# MVK (Mevalonate kinase) in Gallus gallus

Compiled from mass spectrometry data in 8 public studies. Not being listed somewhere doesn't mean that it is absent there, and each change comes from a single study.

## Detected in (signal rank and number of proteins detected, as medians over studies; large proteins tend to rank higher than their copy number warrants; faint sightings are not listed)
- midbrain [no. 510 of 5800 (1 study)]
- DT40 cells [no. 610 of 5100 (2 studies, 550 to 670)]
- chondrogenic micromass culture [no. 1400 of 5900 (1 study)]
- brain [no. 2100 of 6300 (1 study)]
- liver [no. 1900 of 5300 (1 study)]
- bursa of Fabricius (Gallus gallus with Reticuloendotheliosis virus) [no. 2700 of 5600 (1 study)]

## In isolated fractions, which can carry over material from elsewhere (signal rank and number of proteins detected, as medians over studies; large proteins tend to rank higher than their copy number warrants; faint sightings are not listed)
- DT40 cells, chromatin [no. 1000 of 4200 (1 study)]

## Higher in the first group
- chondrogenic micromass cultures from chicken embryonic limb bud chondroprogenitor cells | day 6 vs day 1 of chondrogenic culture | 1.6x (n=3)

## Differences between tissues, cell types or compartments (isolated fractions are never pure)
- Gallus gallus embryo cells | migrasomes (collagen) vs cell body | 1.7x lower (n=3)
- Gallus gallus embryo cells | migrasomes (trypsin) vs cell body | 1.6x lower (n=2)